Title: Gmhsp22.3 (Hsp22.3), Glycine max

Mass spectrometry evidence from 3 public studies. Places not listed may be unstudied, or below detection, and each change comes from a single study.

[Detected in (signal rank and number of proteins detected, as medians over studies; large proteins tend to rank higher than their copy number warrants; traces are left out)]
• alternative protein food  no. 1500 of 4300 (1 study)
• seed  no. 1600 of 3500 (1 study)
• radicle  no. 2000 of 3100 (1 study)